# Reps1 (RALBP1 associated Eps domain containing 1), Rattus norvegicus

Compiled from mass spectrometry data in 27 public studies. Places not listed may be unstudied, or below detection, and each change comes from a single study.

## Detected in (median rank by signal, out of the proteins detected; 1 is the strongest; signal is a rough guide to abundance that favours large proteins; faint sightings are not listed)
  spinal cord: no. 1900 of 6700 (2 studies)
  frontal cortex: no. 2000 of 6700 (1 study)
  visual cortex: no. 1200 of 1900 (1 study)
  heart primordium: no. 2500 of 7200 (1 study)
  primitive heart tube: no. 2600 of 7100 (1 study)
  medial prefrontal cortex: no. 2200 of 4500 (1 study)
  PC12 cells: no. 2000 of 3900 (1 study)
  hippocampus: no. 2600 of 5200 (6 studies, 2200 to 3800)
  Sertoli cells: no. 2400 of 4400 (1 study)
  trigeminal ganglion: no. 2700 of 4800 (1 study)
  INS-1 cells: no. 2800 of 5000 (1 study)
  lung: no. 3700 of 7600 (2 studies, 3500 to 3900)
  heart: no. 3400 of 6500 (2 studies, 3000 to 3800)
  NR8383 cells: no. 3300 of 6000 (1 study)
  spermatids: no. 2800 of 4200 (1 study)
  spermatocytes: no. 2800 of 4300 (1 study)
  neurointermediate lobe of pituitary: no. 3700 of 7400 (2 studies, 3000 to 4400)
  INS-1E cells: no. 4400 of 10000 (1 study)
  bone marrow mesenchymal stromal cells: no. 3900 of 7300 (1 study)
  submandibular gland: no. 3100 of 4700 (1 study)
  testis: no. 3600 of 5600 (1 study)

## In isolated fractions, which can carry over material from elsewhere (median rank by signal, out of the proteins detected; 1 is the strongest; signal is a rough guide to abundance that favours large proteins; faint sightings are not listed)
  INS-1E cells, nucleus: no. 2200 of 9300 (1 study)

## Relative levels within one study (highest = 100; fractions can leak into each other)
  fractions of INS-1E cells: nucleus 100, cytoplasm 81, whole 34, membranes 12

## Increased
  3 days of differentiation vs undifferentiated myoblasts [membrane-enriched fraction of rat L6 myoblast cell line differentiated into myotubes]: 2x (n=3)
  7-day myotubes vs undifferentiated myoblasts [membrane-enriched fraction of rat L6 myoblast cell line differentiated into myotubes]: 1.8x (n=3)

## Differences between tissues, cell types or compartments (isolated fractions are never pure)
  cytoplasm vs total lysate [Rattus norvegicus INS-1E cells]: 1.8x higher (n=3)
  membrane fraction vs total lysate [Rattus norvegicus INS-1E cells]: 3.3x lower (n=3)
  nucleus vs total lysate [Rattus norvegicus INS-1E cells]: 2.8x higher (n=3)

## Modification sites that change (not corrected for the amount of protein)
  S118 phosphorylation (A0A0G2JZY3): aripiprazole vs untreated [differentiated rat L6 myotubes]: 2.9x lower (n=4)
  S220 and/or S221 phosphorylation (A0A0G2JZY3): DNP vs untreated [differentiated rat L6 myotubes]: quantified only in DNP (n=4)
  S220 and/or S221 phosphorylation (A0A0G2JZY3): aripiprazole vs untreated [differentiated rat L6 myotubes]: 1.7x higher (n=4)
  S220 and/or S221 phosphorylation (A0A0G2JZY3): thapsigargin vs untreated [differentiated rat L6 myotubes]: 3.1x higher (n=4)